Title: PF3D7_1124600 ethanolamine kinase in Plasmodium falciparum [Q8IIB7]

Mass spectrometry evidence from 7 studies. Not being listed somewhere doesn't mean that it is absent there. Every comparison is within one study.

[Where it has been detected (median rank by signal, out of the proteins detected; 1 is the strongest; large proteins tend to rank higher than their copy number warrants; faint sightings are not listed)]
cultured cells; no. 300 of 3500 (3 studies, 200 to 320)
asexual blood stage (Plasmodium falciparum with Homo sapiens); no. 410 of 5900 (1 study)
cultured cells (Plasmodium falciparum with Homo sapiens); no. 310 of 2500 (1 study)
gametocytes; no. 510 of 4300 (1 study)
stage V gametocytes; no. 430 of 2300 (1 study)

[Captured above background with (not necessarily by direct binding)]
probe pull-downs from saponin-freed Plasmodium falciparum 3D7 blood-stage parasites | probe 1590 pull-down vs DMSO control | quantified only in probe 1590 (n=3)
probe pull-downs from saponin-freed Plasmodium falciparum 3D7 blood-stage parasites | probe 1591 pull-down vs DMSO control | quantified only in probe 1591 (n=3)